Title: MGEA5, meningioma expressed antigen 5 (hyaluronidase) in Sus scrofa [ENSSSCP00000011259]

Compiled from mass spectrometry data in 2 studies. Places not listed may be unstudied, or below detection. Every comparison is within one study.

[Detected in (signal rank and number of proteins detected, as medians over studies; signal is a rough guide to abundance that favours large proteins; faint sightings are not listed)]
granulosa cells | no. 1500 of 4300 (1 study)
right ventricle | no. 2100 of 5000 (1 study)
left atrium | no. 2200 of 5200 (1 study)
left ventricle | no. 2200 of 5000 (1 study)
right atrium | no. 2300 of 5200 (1 study)